Metabolites and lipids in human liver versus pancreatic cancer cell lines

Untreated human liver cancer cell lines, mostly hepatocellular carcinoma and hepatoblastoma, were compared with pancreatic cancer cell lines, mostly ductal adenocarcinoma, by LC-MS profiling of polar metabolites and lipids. Each line was grown in its usual culture medium, and the lines of each tissue are treated as a group.

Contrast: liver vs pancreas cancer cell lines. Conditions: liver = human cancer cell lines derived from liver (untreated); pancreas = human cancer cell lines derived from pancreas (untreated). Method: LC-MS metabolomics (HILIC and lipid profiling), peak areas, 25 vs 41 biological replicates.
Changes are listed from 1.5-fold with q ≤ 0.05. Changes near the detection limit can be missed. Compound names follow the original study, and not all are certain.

Of 222 compounds tested, 21 were higher and 13 lower in “liver” than in “pancreas”.

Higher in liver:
molecule,fold_change,replicates_agreeing
DG 34:1,2.8-fold,22/25
CAR 16:0,2.5-fold,19/25
CAR 18:1,2.5-fold,18/25
TG 50:3,2.5-fold,18/25
TG 48:1,2.4-fold,18/25
DG 36:2,2.4-fold,20/25
TG 46:1,2.2-fold,18/25
TG 56:4,2.2-fold,18/25
TG 52:2,2.1-fold,22/25
TG 50:2,2.1-fold,19/25
TG 56:3,2-fold,18/25
DG 34:2,2-fold,18/25
TG 50:1,2-fold,18/25
Glycerol 3-phosphate,2-fold,18/25
LPE 16:0,2-fold,21/25
CAR 14:0,1.9-fold,20/25
CAR 12:0,1.9-fold,20/25
TG 52:4,1.7-fold,19/25
TG 56:7,1.7-fold,19/25
TG 56:2,1.7-fold,21/25
DG 36:1,1.6-fold,19/25

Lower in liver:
metabolite,fold_change,replicates_agreeing
Phosphocreatine,3.8-fold,22/25
N-Carbamoyl-beta-alanine,3.8-fold,19/25
Hydroxyproline,2.5-fold,20/25
2'-Deoxyadenosine,2.4-fold,19/25
6-Phosphogluconic acid,2.2-fold,21/25
GABA,2.2-fold,20/25
Nicotinamide,1.8-fold,21/25
Aspartic acid,1.7-fold,19/25
CE 20:4,1.7-fold,19/25
Inositol,1.6-fold,19/25
NAD+,1.5-fold,21/25
CE 20:5,1.5-fold,18/25
NMMA,1.5-fold,19/25

The liver lines carry more triglycerides, diacylglycerols, glycerol 3-phosphate and long-chain acylcarnitines, in keeping with the liver's roles in building neutral fat and burning fatty acids. Lower N-carbamoyl-beta-alanine fits the liver's capacity to break down this pyrimidine intermediate, and lower phosphocreatine matches the low creatine kinase activity typical of liver. Lines within each tissue are genetically diverse, so individual lines can depart from the group pattern.